# Ala-Glu-Arg

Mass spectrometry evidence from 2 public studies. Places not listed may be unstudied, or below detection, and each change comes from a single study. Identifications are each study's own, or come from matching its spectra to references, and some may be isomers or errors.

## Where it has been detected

cecal contents (Mus musculus): 1 study
cecal contents (Mus musculus with Eggerthella lenta): 1 study
large intestine contents (Mus musculus): 1 study
large intestine contents (Mus musculus with Eggerthella lenta): 1 study
small intestine contents (Mus musculus): 1 study
small intestine contents (Mus musculus with Eggerthella lenta): 1 study
small intestine lumen (microbial community with Homo sapiens): 1 study
stool (microbial community with Homo sapiens): 1 study